# Cysteine-rich protein 1 (CRIP1) in Bos taurus

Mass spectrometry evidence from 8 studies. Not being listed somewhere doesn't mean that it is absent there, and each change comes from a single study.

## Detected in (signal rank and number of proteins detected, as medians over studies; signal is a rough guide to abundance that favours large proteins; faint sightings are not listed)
- myoblasts  no. 100 of 4800 (1 study)
- endometrial epithelial cells  no. 100 of 1700 (1 study)
- granulosa cells  no. 460 of 4100 (1 study)
- corpus luteum  no. 530 of 1700 (1 study)
- anterior pituitary  no. 1900 of 3800 (1 study)
- rumen epithelium  no. 1900 of 3000 (1 study)

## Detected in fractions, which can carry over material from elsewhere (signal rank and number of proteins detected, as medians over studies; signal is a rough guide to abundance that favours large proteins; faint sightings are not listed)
- oviduct, decellularized extracellular matrix  no. 150 of 2500 (1 study)
- ovarian medulla, decellularized extracellular matrix  no. 290 of 2200 (1 study)
- uterine fluid, extracellular vesicles  no. 540 of 2100 (1 study)

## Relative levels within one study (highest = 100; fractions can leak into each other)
- oviduct decellularized extracellular matrix 100, ovarian medulla decellularized extracellular matrix 38, endometrium decellularized extracellular matrix 11, ovarian cortex decellularized extracellular matrix 11

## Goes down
- corpus luteum of German Fleckvieh dairy cows | pregnancy month >7 vs month 1-2 | 2.3x (n=8)

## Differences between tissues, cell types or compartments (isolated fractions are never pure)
- Bos taurus decellularized extracellular matrix | endometrium vs oviduct | 8.7x lower (n=10)
- Bos taurus decellularized extracellular matrix | ovarian cortex vs ovarian medulla | 3.2x lower (n=10)